## Mus musculus Prkacb – cAMP-dependent protein kinase catalytic subunit beta (entries 1 to 181 of 362)

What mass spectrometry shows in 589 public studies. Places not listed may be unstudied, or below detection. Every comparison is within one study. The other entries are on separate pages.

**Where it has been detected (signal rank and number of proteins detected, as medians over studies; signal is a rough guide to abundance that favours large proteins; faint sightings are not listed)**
  subcutaneous adipose tissue: rank 270 of 8700 (1 study)
  mast cells: rank 260 of 6600 (1 study)
  mini-oocytes: rank 260 of 6000 (1 study)
  visceral adipose tissue: rank 310 of 8700 (1 study)
  primary neurons: rank 460 of 9200 (1 study)
  nucleus pulposus: rank 330 of 4300 (1 study)
  hypothalamus: rank 360 of 5000 (8 studies, middle half 290 to 480)
  muscle-tendon junction: rank 330 of 3400 (1 study)
  dentate gyrus: rank 410 of 4700 (1 study)
  liver endothelial cells: rank 410 of 4100 (1 study)
  brainstem: rank 470 of 5000 (2 studies, 240 to 710)
  circle of Willis: rank 440 of 4000 (1 study)
  striatum: rank 500 of 4700 (11 studies, middle half 370 to 1100)
  nucleus accumbens: rank 310 of 1700 (4 studies, 210 to 520)
  cortico-hippocampal neurons: rank 460 of 3800 (1 study)
  midbrain: rank 550 of 5100 (1 study)
  colon (Mus musculus with Citrobacter rodentium): rank 540 of 4700 (1 study)
  neural retina: rank 620 of 6200 (2 studies, 590 to 650)
  medial prefrontal cortex: rank 390 of 2400 (1 study)
  quadriceps muscle: rank 460 of 3100 (3 studies, 390 to 900)
  cerebral cortex: rank 560 of 4400 (16 studies, middle half 460 to 1400)
  forebrain: rank 590 of 4700 (2 studies, 590 to 600)
  blood basophils: rank 530 of 3700 (1 study)
  thoracic aorta: rank 780 of 7900 (1 study)
  caudate putamen: rank 340 of 1500 (1 study)
  spinal cord macrophages: rank 830 of 8400 (1 study)
  natural killer cells: rank 620 of 4600 (2 studies, 490 to 760)
  gonadal white adipocytes: rank 820 of 7600 (1 study)
  cortex: rank 550 of 3400 (4 studies, 190 to 860)
  prefrontal cortex: rank 710 of 5600 (4 studies, 310 to 2100)
  corpus callosum: rank 670 of 5100 (2 studies, 270 to 1100)
  brain: rank 660 of 4400 (46 studies, middle half 440 to 1100)
  naive CD8+ T cells: rank 690 of 4700 (2 studies, 400 to 980)
  cortical neurons: rank 730 of 5200 (8 studies, middle half 460 to 1200)
  γδT17 cells: rank 790 of 6100 (1 study)
  tendon: rank 570 of 3000 (2 studies, 430 to 700)
  medial forebrain bundle: rank 400 of 1500 (1 study)
  ventral mesencephalon: rank 410 of 1500 (1 study)
  marginal zone B cells: rank 760 of 4900 (1 study)
  pancreatic islets: rank 800 of 5500 (7 studies, 270 to 1300)
  splenic marginal zone B cells: rank 760 of 4900 (1 study)
  bone marrow inflammatory monocytes: rank 940 of 6700 (1 study)
  cultured microglia: rank 990 of 7000 (1 study)
  tenocytes: rank 940 of 6200 (1 study)
  CD4+ T cells: rank 970 of 6600 (8 studies, middle half 570 to 1200)
  mesangial cells: rank 710 of 3500 (1 study)
  cortical thymic epithelial cells: rank 670 of 2900 (1 study)
  cortical neurons (Mus musculus with West Nile virus): rank 870 of 4800 (1 study)
  neuroblastoma tumor: rank 1100 of 8200 (2 studies, 980 to 1300)
  hematopoietic progenitor cells: rank 1000 of 6600 (1 study)
  ovary: rank 1000 of 6900 (2 studies, 810 to 1300)
  stomach: rank 1100 of 7700 (3 studies, 820 to 2500)
  motor cortex: rank 580 of 2100 (1 study)
  glomerular endothelial cells: rank 820 of 4000 (1 study)
  thymus: rank 1200 of 7800 (3 studies, 1100 to 2400)
  brain interstitial fluid: rank 290 of 510 (1 study)
  pancreatic cancer cells: rank 1100 of 7100 (1 study)
  T-cell blasts: rank 850 of 4100 (1 study)
  lung tumor: rank 940 of 5000 (2 studies)
  bone marrow-derived macrophages: rank 950 of 5100 (11 studies, middle half 830 to 1200)
  skin: rank 950 of 5100 (2 studies, 940 to 960)
  spleen T cells: rank 780 of 3300 (1 study)
  aortic root: rank 690 of 2400 (1 study)
  IMG microglial cells: rank 1200 of 7700 (2 studies, 1100 to 1400)
  bone marrow: rank 940 of 4400 (4 studies, 810 to 2900)
  Th2 cells: rank 1200 of 7100 (1 study)
  cytotoxic T cells: rank 1200 of 6600 (5 studies, 1000 to 1500)
  embryonic cerebral cortex: rank 1200 of 6200 (2 studies, 840 to 1500)
  cerebellum: rank 990 of 4500 (10 studies, middle half 730 to 1800)
  BV-2 cells: rank 1200 of 6200 (3 studies, 490 to 3600)
  kidney glomerulus: rank 1400 of 8800 (1 study)
  AML cells: rank 1100 of 5600 (1 study)
  Hoxb8-derived macrophages: rank 1100 of 5100 (2 studies, 940 to 1300)
  subcutaneous white adipose tissue: rank 1200 of 6100 (3 studies, 560 to 3300)
  spleen B cells: rank 1200 of 5900 (2 studies, 950 to 1400)
  intestinal smooth muscle: rank 480 of 960 (1 study)
  muscle stem cells: rank 1200 of 5900 (2 studies, 540 to 1800)
  epididymal white adipose tissue: rank 1200 of 5500 (4 studies, 630 to 3700)
  bEnd.3 cells: rank 1100 of 5300 (2 studies, 1000 to 1300)
  microglia: rank 1200 of 6000 (7 studies, 550 to 1500)
  hippocampus: rank 1000 of 4300 (40 studies, middle half 600 to 1400)
  suprachiasmatic nucleus: rank 620 of 1500 (1 study)
  activated B cells: rank 1400 of 7800 (2 studies, 1200 to 1600)
  C2C12 cells: rank 1300 of 6100 (2 studies, 970 to 1600)
  aorta: rank 940 of 3200 (4 studies, 360 to 3300)
  blood myeloid cells: rank 1300 of 6000 (1 study)
  splenic red pulp macrophages: rank 1300 of 6400 (1 study)
  blood progenitor cells: rank 1500 of 8300 (1 study)
  frontal cortex: rank 1100 of 4200 (3 studies, 430 to 3200)
  CD8+ T cells: rank 1400 of 6700 (12 studies, middle half 870 to 1900)
  lung: rank 1300 of 5700 (18 studies, middle half 900 to 2300)
  thalamus: rank 1200 of 5200 (2 studies, 340 to 2100)
  liver sinusoidal endothelial cells: rank 1400 of 6500 (1 study)
  bone marrow monocytes: rank 1100 of 4100 (1 study)
  retina: rank 1200 of 4500 (10 studies, middle half 880 to 1300)
  spleen: rank 1400 of 6300 (12 studies, middle half 980 to 2400)
  pericytes: rank 1300 of 5000 (1 study)
  rectus femoris muscle: rank 930 of 2700 (1 study)
  lymph node T cells: rank 1500 of 7000 (1 study)
  synovial fluid cells: rank 1000 of 3100 (1 study)
  peritoneal macrophages: rank 1500 of 6800 (1 study)
  brown adipose tissue: rank 1300 of 4700 (8 studies, middle half 1100 to 1500)
  neocortex: rank 1300 of 5100 (1 study)
  T cells: rank 1300 of 5100 (4 studies, 900 to 2300)
  superior mesenteric artery: rank 940 of 2400 (1 study)
  colon: rank 1300 of 4400 (8 studies, middle half 1100 to 1300)
  distal colon: rank 1500 of 6000 (1 study)
  hippocampal neurons: rank 1700 of 7300 (2 studies, 940 to 2500)
  triceps brachii muscle: rank 910 of 2000 (1 study)
  Ba/F3 cells: rank 1400 of 4900 (3 studies, 920 to 3300)
  calvarial osteoblasts: rank 1400 of 4800 (1 study)
  splenic CD4+ T cells: rank 850 of 1700 (1 study)
  peritoneal mast cells: rank 1400 of 4700 (1 study)
  skeletal muscle: rank 1200 of 3500 (12 studies, middle half 580 to 1700)
  gastrocnemius muscle: rank 1200 of 3100 (6 studies, 940 to 1400)
  testis: rank 2000 of 8900 (2 studies, 650 to 3300)
  mixed forebrain culture: rank 1200 of 3300 (1 study)
  bone marrow pro/pre-B cells: rank 1400 of 4200 (1 study)
  ileum: rank 1600 of 6100 (1 study)
  skin fibroblasts: rank 1600 of 5400 (1 study)
  preMegE bone marrow progenitors: rank 1400 of 4200 (1 study)
  cone photoreceptors: rank 720 of 1100 (1 study)
  diaphragm: rank 1700 of 6100 (1 study)
  intestine: rank 1900 of 7800 (2 studies, 1500 to 2300)
  NSC-34 cells: rank 1800 of 6300 (1 study)
  naive CD4+ T cells: rank 1300 of 3500 (4 studies, 740 to 1900)
  prostate: rank 1200 of 3100 (2 studies, 1100 to 1400)
  hippocampal slice culture: rank 920 of 1700 (1 study)
  forebrain excitatory neurons: rank 1600 of 4700 (1 study)
  tibialis anterior muscle: rank 1100 of 2400 (2 studies, 890 to 1400)
  lens fiber cells: rank 1100 of 2300 (1 study)
  proximal colon: rank 1800 of 5900 (1 study)
  B16 cells: rank 1800 of 5600 (1 study)
  cancer-associated fibroblasts: rank 1700 of 5500 (1 study)
  monocytic MDSCs: rank 1000 of 1900 (1 study)
  spinal cord: rank 1400 of 3300 (5 studies, 320 to 2300)
  reticulocytes: rank 1100 of 2000 (1 study)
  lung neutrophils: rank 1500 of 4000 (2 studies, 1400 to 1700)
  macrophages: rank 1800 of 5500 (2 studies, 1200 to 2400)
  brain endothelial cells: rank 1600 of 4300 (5 studies, 690 to 2100)
  bone marrow-derived dendritic cells: rank 1200 of 2600 (1 study)
  kidney tubules: rank 1900 of 6100 (2 studies, 1800 to 2100)
  cecum: rank 1600 of 4200 (1 study)
  submandibular gland: rank 1600 of 3900 (1 study)
  ML-1 cells: rank 2100 of 7000 (1 study)
  left ventricle: rank 1800 of 5100 (2 studies, 780 to 2800)
  right ventricle: rank 1800 of 5000 (2 studies, 820 to 2800)
  C2C12 myotubes: rank 1600 of 3700 (4 studies, 1400 to 1800)
  ventral tegmental area: rank 1500 of 3200 (1 study)
  bone marrow-derived dendritic cells (Mus musculus with Murine coronavirus): rank 1300 of 2600 (1 study)
  preCFU-E bone marrow progenitors: rank 1700 of 4400 (1 study)
  podocytes: rank 1900 of 5500 (2 studies, 750 to 3100)
  pancreas: rank 2200 of 7400 (2 studies, 1900 to 2500)
  cerebral microvessels: rank 1300 of 2300 (1 study)
  dentate gyrus granule cell layer: rank 1600 of 3700 (1 study)
  cultured hippocampal neurons: rank 1800 of 4400 (1 study)
  Neuro-2a cells: rank 2300 of 7200 (2 studies, 1500 to 3100)
  NIH-3T3 cells: rank 1900 of 4900 (7 studies, 690 to 3300)
  bone marrow-derived macrophages (Mus musculus with Mycobacterium avium): rank 1300 of 2100 (1 study)
  pancreatic epithelial cells: rank 2000 of 5400 (1 study)
  B cells: rank 2300 of 6800 (2 studies, 990 to 3600)
  pre-B cells: rank 1600 of 3100 (1 study)
  cardiomyocytes: rank 2100 of 5800 (2 studies, 1600 to 2700)
  bone marrow neutrophils: rank 1800 of 4000 (3 studies, 1000 to 2000)
  J774A.1 cells: rank 2200 of 5900 (1 study)
  embryonic fibroblasts: rank 2300 of 6400 (19 studies, middle half 1400 to 2700)
  soleus muscle: rank 2000 of 4800 (5 studies, 1200 to 2600)
  primary myoblasts: rank 2200 of 6000 (1 study)
  cortical cultures (Mus musculus with Human alphaherpesvirus 1): rank 1900 of 4100 (1 study)
  muscle: rank 1700 of 3500 (1 study)
  heart left ventricle: rank 2000 of 4600 (4 studies, 840 to 2900)
  RAW264.7 cells: rank 2100 of 5300 (3 studies, 1300 to 2400)
  cortical astrocytes: rank 2400 of 6500 (1 study)
  adipose tissue: rank 2400 of 6500 (1 study)
  cortical cultures: rank 1900 of 4200 (1 study)
  lung fibroblasts: rank 2500 of 7100 (1 study)
  alveolar macrophages: rank 2000 of 4000 (1 study)
  spinal cord neural stem cells: rank 2300 of 5400 (1 study)
  Purkinje cells: rank 1600 of 2600 (1 study)
  E0771 cells: rank 2400 of 6000 (1 study)
  sublingual gland: rank 2000 of 3900 (1 study)